## Vitis vinifera 40S ribosomal protein S27 (VITISV_040920) [A5APU3]

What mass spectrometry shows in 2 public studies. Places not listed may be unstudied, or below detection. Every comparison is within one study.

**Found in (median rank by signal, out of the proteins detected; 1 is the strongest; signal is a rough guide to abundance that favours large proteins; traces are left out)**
  leaf petiole (Vitis vinifera with Grapevine red blotch virus): no. 390 of 4000 (1 study)
  leaf petiole: no. 470 of 3900 (1 study)
  young leaf (Vitis vinifera with Grapevine red blotch virus): no. 590 of 2400 (1 study)
  young leaf: no. 610 of 2400 (1 study)
  berry skin (Vitis vinifera with Vitis berlandieri with Vitis riparia): no. 680 of 1000 (1 study)
  berry skin: no. 690 of 1000 (1 study)
  leaf (Vitis vinifera with Grapevine red blotch virus): no. 1300 of 3000 (1 study)
  leaf: no. 1300 of 2900 (1 study)